## Danio rerio col5a1 (Collagen type V alpha-1) [D6MUD5]

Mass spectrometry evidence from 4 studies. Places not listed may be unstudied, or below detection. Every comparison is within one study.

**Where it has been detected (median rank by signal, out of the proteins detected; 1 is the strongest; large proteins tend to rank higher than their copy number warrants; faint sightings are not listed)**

embryo [rank 520 of 7700 (1 study)]
larval trunk [rank 1000 of 5700 (1 study)]
larva [rank 1800 of 6000 (1 study)]

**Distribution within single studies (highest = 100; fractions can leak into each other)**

fractions of heart ventricle: decellularized extracellular matrix 100, half-decellularized extracellular matrix 63

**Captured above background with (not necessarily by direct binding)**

fully decellularized vs native whole ventricles, in ventricles of adult zebrafish hearts: quantified only in fully decellularized (n=3)
half-decellularized vs native whole ventricles, in ventricles of adult zebrafish hearts: quantified only in half decellularized (n=3)